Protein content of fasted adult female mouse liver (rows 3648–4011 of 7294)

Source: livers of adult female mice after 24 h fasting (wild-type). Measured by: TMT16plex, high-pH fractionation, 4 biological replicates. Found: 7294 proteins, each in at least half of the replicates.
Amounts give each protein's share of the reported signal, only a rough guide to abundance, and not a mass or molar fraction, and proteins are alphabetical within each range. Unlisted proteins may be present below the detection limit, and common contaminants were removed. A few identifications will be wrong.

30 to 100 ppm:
5730455P16Rik, Protein Njmu-R1
Aaas, Aladin
Aamp, Angio-associated migratory cell protein
Abcb1a/Abcb1b, ATP-dependent translocase ABCB1
Abcc4, ATP-binding cassette sub-family C member 4
Abhd3, Phospholipase ABHD3
Abhd5, 1-acylglycerol-3-phosphate O-acyltransferase ABHD5
Ablim3, Actin-binding LIM protein 3
Accs, 1-aminocyclopropane-1-carboxylate synthase-like protein 1
Adam10, Disintegrin and metalloproteinase domain-containing protein 10
Adam23, Disintegrin and metalloproteinase domain-containing protein 23
Adap2, Arf-GAP with dual PH domain-containing protein 2
Adar, Double-stranded RNA-specific adenosine deaminase
Add2, Beta-adducin
Adprs, ADP-ribosylhydrolase ARH3
Akap12, A-kinase anchor protein 12
Anp32e, Acidic leucine-rich nuclear phosphoprotein 32 family member E
Anxa13, Annexin A13
Ap1s1, AP-1 complex subunit sigma-1A
Apod, Apolipoprotein D
Apoo, MICOS complex subunit Mic26
Armh3, Armadillo-like helical domain-containing protein 3
Atg2b, Autophagy-related protein 2 homolog B
Atox1, Copper transport protein ATOX1
Atp2a3, Sarcoplasmic/endoplasmic reticulum calcium ATPase 3
Atp5mc1/Atp5mc2/Atp5mc3, ATP synthase F(0) complex subunit C1, mitochondrial
Atp6ap1, V-type proton ATPase subunit S1
Bag1, BAG family molecular chaperone regulator 1
Banf1, Barrier-to-autointegration factor
Bcar3, Breast cancer anti-estrogen resistance protein 3 homolog
Bcas2, Pre-mRNA-splicing factor SPF27
Bhmt2, S-methylmethionine--homocysteine S-methyltransferase BHMT2
Bola1, BolA-like protein 1
Bop1, Ribosome biogenesis protein BOP1
Brd3, Bromodomain-containing protein 3
Brix1, Ribosome biogenesis protein BRX1 homolog
Bsdc1, BSD domain-containing protein 1
C1galt1, Glycoprotein-N-acetylgalactosamine 3-beta-galactosyltransferase 1
C4bpa, C4b-binding protein
C8b, Complement component C8 beta chain
C8g, Complement component C8 gamma chain
Cab39l, Calcium-binding protein 39-like
Cadm1, Cell adhesion molecule 1
Cant1, Soluble calcium-activated nucleotidase 1
Capg, Macrophage-capping protein
Cc2d1b, Coiled-coil and C2 domain-containing protein 1B
Ccdc50, Coiled-coil domain-containing protein 50
Cd302, CD302 antigen
Cd68, Macrosialin
Cdc16, Cell division cycle protein 16 homolog
Cdh5, Cadherin-5
Cemip2, Cell surface hyaluronidase
Cetn3, Centrin-3
Cideb, Lipid transferase CIDEB
Cisd2, CDGSH iron-sulfur domain-containing protein 2
Cnot3, CCR4-NOT transcription complex subunit 3
Cnpy3, Protein canopy homolog 3
Commd10, COMM domain-containing protein 10
Copz1, Coatomer subunit zeta-1
Cpb2, Carboxypeptidase B2
Cyb5r1, NADH-cytochrome b5 reductase 1
Cyp2c67, Cytochrome P450, family 2, subfamily c, polypeptide 67
Cyp2d9, Cytochrome P450 2D9
Dad1, Dolichyl-diphosphooligosaccharide--protein glycosyltransferase subunit DAD1
Dap, Death-associated protein 1
Ddx27, Probable ATP-dependent RNA helicase DDX27
Ddx50, ATP-dependent RNA helicase DDX50
Ddx54, ATP-dependent RNA helicase DDX54
Ddx56, Probable ATP-dependent RNA helicase DDX56
Dhx38, Pre-mRNA-splicing factor ATP-dependent RNA helicase PRP16
Diablo, Diablo IAP-binding mitochondrial protein
Dmxl1, DmX-like protein 1
Dnajc1, DnaJ homolog subfamily C member 1
Dock4, Dedicator of cytokinesis protein 4
Dusp23, Dual specificity protein phosphatase 23
Eef1e1, Eukaryotic translation elongation factor 1 epsilon-1
Ei24, Etoposide-induced protein 2.4
Eif2ak2, Interferon-induced, double-stranded RNA-activated protein kinase
Eif4e2, Eukaryotic translation initiation factor 4E type 2
Eipr1, EARP and GARP complex-interacting protein 1
Elp3, Elongator complex protein 3
Emc4, ER membrane protein complex subunit 4
Enpp3, Ectonucleotide pyrophosphatase/phosphodiesterase family member 3
Epdr1, Mammalian ependymin-related protein 1
Ergic3, Endoplasmic reticulum-Golgi intermediate compartment protein 3
Eri3, ERI1 exoribonuclease 3
Exosc2, Exosome complex component RRP4
Exosc3, Exosome complex component RRP40
Exosc6, Exosome complex component MTR3
Fadd, FAS-associated death domain protein
Fam210b, Protein FAM210B, mitochondrial
Fam3c, Protein FAM3C
Fat1, FAT atypical cadherin 1
Fbxo4, F-box only protein 4
Fgd4, FYVE, RhoGEF and PH domain-containing protein 4
Fgd6, FYVE, RhoGEF and PH domain-containing protein 6
Fgf1, Fibroblast growth factor 1
Fhl1, Four and a half LIM domains protein 1
Fkbp11, Peptidyl-prolyl cis-trans isomerase FKBP11
Fmnl2, Formin-like protein 2
Fndc3b, Fibronectin type III domain-containing protein 3B
Foxred1, FAD-dependent oxidoreductase domain-containing protein 1
Fto, Alpha-ketoglutarate-dependent dioxygenase FTO
Fyttd1, UAP56-interacting factor
Gatad2b, Transcriptional repressor p66-beta
Gde1, Glycerophosphodiester phosphodiesterase 1
Gdpgp1, GDP-D-glucose phosphorylase 1
Ghdc, GH3 domain-containing protein
Gimap8, GTPase IMAP family member 8
Gipc1, PDZ domain-containing protein GIPC1
Gipc2, PDZ domain-containing protein GIPC2
Git2, ARF GTPase-activating protein GIT2
Gltpd2, Glycolipid transfer protein domain-containing protein 2
Gnl2, Nucleolar GTP-binding protein 2
Gopc, Golgi-associated PDZ and coiled-coil motif-containing protein
Gpkow, G-patch domain and KOW motifs-containing protein
Gpx7, Glutathione peroxidase 7
Grb14, Growth factor receptor-bound protein 14
Grwd1, Glutamate-rich WD repeat-containing protein 1
Gtf3c4, General transcription factor 3C polypeptide 4
H2-Q7/H2-Q9, H-2 class I histocompatibility antigen, Q7 alpha chain
H2-T23, H-2 class I histocompatibility antigen, D-37 alpha chain
Hdgfl2, Hepatoma-derived growth factor-related protein 2
Hectd4, HECT domain E3 ubiquitin protein ligase 4
Hmgn2, Non-histone chromosomal protein HMG-17
Homer2, Homer protein homolog 2
Hsdl1, Inactive hydroxysteroid dehydrogenase-like protein 1
Hspa13, Heat shock 70 kDa protein 13
Hspa2, Heat shock-related 70 kDa protein 2
Igf2bp2, Insulin-like growth factor 2 mRNA-binding protein 2
Igf2bp3, Insulin-like growth factor 2 mRNA-binding protein 3
Igfals, Insulin-like growth factor-binding protein complex acid labile subunit
Igfbp7, Insulin-like growth factor-binding protein 7
Ighv5-16, Immunoglobulin heavy variable 5-16
Igkv1-110, Ig kappa chain V-II region 26-10
Igkv12-46, Immunoglobulin kappa variable 12-46
Igkv5-39, Immunoglobulin kappa variable 5-39
Ikbkg, NF-kappa-B essential modulator
Irgm2, Immunity-related GTPase family M protein 2
Irgq, Immunity-related GTPase family Q protein
Isy1, Pre-mRNA-splicing factor ISY1 homolog
Jpt2, Jupiter microtubule associated homolog 2
Keap1, Kelch-like ECH-associated protein 1
Klhl25, Kelch-like protein 25
Kpna2, Importin subunit alpha-1
Ldlrap1, Low density lipoprotein receptor adapter protein 1
Lias, Lipoyl synthase, mitochondrial
Lims2, LIM and senescent cell antigen-like-containing domain protein 2
Lnpk, Endoplasmic reticulum junction formation protein lunapark
Lrrc41, Leucine-rich repeat-containing protein 41
Lrrc8a, Volume-regulated anion channel subunit LRRC8A
Lrrc8d, Volume-regulated anion channel subunit LRRC8D
Lsm2, U6 snRNA-associated Sm-like protein LSm2
Luc7l, Putative RNA-binding protein Luc7-like 1
Maip1, m-AAA protease-interacting protein 1, mitochondrial
Map3k4, Mitogen-activated protein kinase kinase kinase 4
Map7d1, MAP7 domain containing 1
Mdn1, Midasin
Mepce, 7SK snRNA methylphosphate capping enzyme
Metap1d, Methionine aminopeptidase 1D, mitochondrial
Mgst3, Glutathione S-transferase 3, mitochondrial
Minpp1, Multiple inositol polyphosphate phosphatase 1
Mlx, Max-like protein X
Mob4, MOB-like protein phocein
Mocs2, Molybdopterin synthase catalytic subunit
Morf4l1, Mortality factor 4-like protein 1
Mpo, Myeloperoxidase
Mrpl40, Large ribosomal subunit protein mL40
Mrpl50, Large ribosomal subunit protein mL50
Mrpl53, Large ribosomal subunit protein mL53
Mrpl54, Large ribosomal subunit protein mL54
Mrps2, Small ribosomal subunit protein uS2m
Mrps6, Small ribosomal subunit protein bS6m
Msrb1, Methionine-R-sulfoxide reductase B1
Mta1, Metastasis-associated protein MTA1
Mtfr1, Mitochondrial fission regulator 1
Mtr, Methionine synthase
Mul1, Mitochondrial ubiquitin ligase activator of NFKB 1
Myorg, Myogenesis-regulating glycosidase
Nagk, N-acetyl-D-glucosamine kinase
Nasp, Nuclear autoantigenic sperm protein
Nav2, Neuron navigator 2
Nbeal1, Neurobeachin like 1
Ncor1, Nuclear receptor corepressor 1
Nek7, Serine/threonine-protein kinase Nek7
Nelfb, Negative elongation factor B
Niban2, Protein Niban 2
Nnmt, Nicotinamide N-methyltransferase
Nop10, H/ACA ribonucleoprotein complex subunit 3
Nrbp1, Nuclear receptor-binding protein
Nt5dc3, 5'-nucleotidase domain-containing protein 3
Nucb2, Nucleobindin-2
Nudt8, Mitochondrial coenzyme A diphosphatase NUDT8
Nup37, Nucleoporin Nup37
Nvl, Nuclear valosin-containing protein-like
Oard1, ADP-ribose glycohydrolase OARD1
Oga, Protein O-GlcNAcase
Ostc, Oligosaccharyltransferase complex subunit OSTC
Oxct1, Succinyl-CoA:3-ketoacid coenzyme A transferase 1, mitochondrial
Pacs1, Phosphofurin acidic cluster sorting protein 1
Paf1, RNA polymerase II-associated factor 1 homolog
Pafah1b3, Platelet-activating factor acetylhydrolase IB subunit alpha1
Pakap, PALM2-AKAP2 fusion protein
Pank3, Pantothenate kinase 3
Paox, Peroxisomal N(1)-acetyl-spermine/spermidine oxidase
Pbdc1, Protein PBDC1
Pcna, Proliferating cell nuclear antigen
Pea15, Astrocytic phosphoprotein PEA-15
Pelo, Protein pelota homolog
Pelp1, Proline-, glutamic acid- and leucine-rich protein 1
Pex11g, Peroxisomal membrane protein 11C
Pex26, Peroxisome assembly protein 26
Phax, Phosphorylated adapter RNA export protein
Pi4k2a, Phosphatidylinositol 4-kinase type 2-alpha
Pigs, GPI-anchor transamidase component PIGS
Pigt, GPI-anchor transamidase component PIGT
Pla2g15, Lysosomal phospholipase A and acyltransferase
Plin4, Perilipin-4
Pnkd, Probable thioesterase PNKD
Poglut1, Protein O-glucosyltransferase 1
Polr2c, DNA-directed RNA polymerase II subunit RPB3
Pop1, Processing of precursor 1, ribonuclease P/MRP family, (S. cerevisiae)
Ppan, Suppressor of SWI4 1 homolog
Ppp4c, Serine/threonine-protein phosphatase 4 catalytic subunit
Pqbp1, Polyglutamine-binding protein 1
Prex1, Phosphatidylinositol 3,4,5-trisphosphate-dependent Rac exchanger 1 protein
Prkaa1, 5'-AMP-activated protein kinase catalytic subunit alpha-1
Prkdc, DNA-dependent protein kinase catalytic subunit
Prorsd1, Prolyl-tRNA synthetase associated domain-containing protein 1
Prpf38b, Pre-mRNA-splicing factor 38B
Psmd10, 26S proteasome non-ATPase regulatory subunit 10
Pten, Phosphatidylinositol 3,4,5-trisphosphate 3-phosphatase and dual-specificity protein phosphatase PTEN
Ptgis, Prostacyclin synthase
Ptpn2, Tyrosine-protein phosphatase non-receptor type 2
Ptpn9, Tyrosine-protein phosphatase non-receptor type 9
Pttg1ip, Pituitary tumor-transforming gene 1 protein-interacting protein
Pum3, Pumilio homolog 3
Pwp1, Periodic tryptophan protein 1 homolog
Pycard, Apoptosis-associated speck-like protein containing a CARD
Rabep2, Rab GTPase-binding effector protein 2
Rabgap1, Rab GTPase-activating protein 1
Ralgapb, Ral GTPase-activating protein subunit beta
Rasa1, Ras GTPase-activating protein 1
Rasal2, RAS protein activator like 2
Rbbp5, Retinoblastoma-binding protein 5
Rbm26, RNA-binding protein 26
Rbm8a, RNA-binding protein 8A
Rbpms2, RNA-binding protein with multiple splicing 2
Rcl1, RNA 3'-terminal phosphate cyclase-like protein
Reps2, RalBP1-associated Eps domain-containing protein 2
Rint1, RAD50-interacting protein 1
Riox2, Ribosomal oxygenase 2
Rnase4, Ribonuclease 4
Rnf114, E3 ubiquitin-protein ligase RNF114
Rnf214, RING finger protein 214
Romo1, Reactive oxygen species modulator 1
Rps6kb2, Ribosomal protein S6 kinase beta-2
Rraga/Rragb, Ras-related GTP-binding protein A
Rtn3, Reticulon-3
S2bpcox16, Cytochrome c oxidase assembly protein COX16 homolog, mitochondrial
Sdhd, Succinate dehydrogenase [ubiquinone] cytochrome b small subunit, mitochondrial
Sema4g, Semaphorin-4G
Serpina3m, Serine protease inhibitor A3M
Setdb1, Histone-lysine N-methyltransferase SETDB1
Sfn, 14-3-3 protein sigma
Sgta, Small glutamine-rich tetratricopeptide repeat-containing protein alpha
Shc1, SHC-transforming protein 1
Shfl, Shiftless antiviral inhibitor of ribosomal frameshifting protein homolog
Sigirr, Single Ig IL-1-related receptor
Siglec1, Sialoadhesin
Sigmar1, Sigma non-opioid intracellular receptor 1
Sil1, Nucleotide exchange factor SIL1
Sipa1, Signal-induced proliferation-associated protein 1
Sirt3, NAD-dependent protein deacetylase sirtuin-3
Slc12a4, Solute carrier family 12 member 4
Slc25a44, Solute carrier family 25 member 44
Slc27a1, Long-chain fatty acid transport protein 1
Slc38a10, Solute carrier family 38 member 10
Slc44a1, Choline transporter-like protein 1
Slc44a2, Choline transporter-like protein 2
Smap1, Stromal membrane-associated protein 1
Smndc1, Survival of motor neuron-related-splicing factor 30
Smpdl3a, Cyclic GMP-AMP phosphodiesterase SMPDL3A
Snca, Alpha-synuclein
Snf8, Vacuolar-sorting protein SNF8
Sp100, Nuclear autoantigen Sp-100
Specc1, Cytospin-B
Sqle, Squalene monooxygenase
Srgap2, SLIT-ROBO Rho GTPase-activating protein 2
Srp19, Signal recognition particle 19 kDa protein
Srp9, Signal recognition particle 9 kDa protein
Srpk1, SRSF protein kinase 1
Srsf10, Serine/arginine-rich splicing factor 10
Ssr1, Translocon-associated protein subunit alpha
Ssr4, Translocon-associated protein subunit delta
Stam2, Signal transducing adapter molecule 2
Steap3, Metalloreductase STEAP3
Strn3, Striatin-3
Stub1, E3 ubiquitin-protein ligase CHIP
Stx12, Syntaxin-12
Stx17, Syntaxin-17
Stx8, Syntaxin-8
Stxbp1, Syntaxin-binding protein 1
Sult2a2, Sulfotransferase 2A2
Surf1, Surfeit locus protein 1
Syne1, Nesprin-1
Tbc1d17, TBC1 domain family member 17
Tbcc, Tubulin-specific chaperone C
Tbl1x, F-box-like/WD repeat-containing protein TBL1X
Tbl3, Transducin beta-like protein 3
Tex10, Testis-expressed protein 10
Tex264, Testis-expressed protein 264 homolog
Timm29, Mitochondrial import inner membrane translocase subunit Tim29
Tk2, Thymidine kinase 2, mitochondrial
Tmem106b, Transmembrane protein 106B
Tmem256, Transmembrane protein 256
Tmem87a, Transmembrane protein 87A
Tmem97, Sigma intracellular receptor 2
Tmx2, Thioredoxin-related transmembrane protein 2
Tnfaip8l1, Tumor necrosis factor alpha-induced protein 8-like protein 1
Tnn, Tenascin-N
Toe1, Target of EGR1 protein 1
Tom1, Target of Myb1 membrane trafficking protein
Tradd, Tumor necrosis factor receptor type 1-associated DEATH domain protein
Tram1, Translocating chain-associated membrane protein 1
Trappc1, Trafficking protein particle complex subunit 1
Trappc4, Trafficking protein particle complex subunit 4
Trappc5, Trafficking protein particle complex subunit 5
Trappc6b, Trafficking protein particle complex subunit 6B
Trmt5, tRNA (guanine(37)-N(1))-methyltransferase
Tstd3, Thiosulfate sulfurtransferase/rhodanese-like domain-containing protein 3
Tuba8, Tubulin alpha-8 chain
Txndc17, Thioredoxin domain-containing protein 17
Txndc9, Thioredoxin domain-containing protein 9
Txnl4a, Thioredoxin-like protein 4A
Ubac1, Ubiquitin-associated domain-containing protein 1
Ube2z, Ubiquitin-conjugating enzyme E2 Z
Ubl5, Ubiquitin-like protein 5
Ublcp1, Ubiquitin-like domain-containing CTD phosphatase 1
Ubp1, Upstream-binding protein 1
Ubqln2, Ubiquilin-2
Ubqln4, Ubiquilin-4
Uevld, Ubiquitin-conjugating enzyme E2 variant 3
Uhrf2, E3 ubiquitin-protein ligase UHRF2
Upf3b, UPF3 regulator of nonsense transcripts homolog B (yeast)
Usp16, Ubiquitin carboxyl-terminal hydrolase 16
Usp25, Ubiquitin carboxyl-terminal hydrolase 25
Usp40, Ubiquitin carboxyl-terminal hydrolase 40
Utp15, U3 small nucleolar RNA-associated protein 15 homolog
Vav1, Proto-oncogene vav
Vrk1, Serine/threonine-protein kinase VRK1
Vta1, Vacuolar protein sorting-associated protein VTA1 homolog
Wdr75, WD repeat-containing protein 75
Wdr82, WD repeat-containing protein 82
Wdr89, WD repeat-containing protein 89
Xiap, E3 ubiquitin-protein ligase XIAP
Yod1, Ubiquitin thioesterase OTU1
Yy1/Yy2, Transcriptional repressor protein YY1
Zc3hc1, Zinc finger C3HC-type protein 1
Zfyve26, Zinc finger FYVE domain-containing protein 26
Zhx2, Zinc fingers and homeoboxes protein 2
Znf330, Zinc finger protein 330
Znf622, Cytoplasmic 60S subunit biogenesis factor ZNF622
Zswim8, Zinc finger SWIM domain-containing protein 8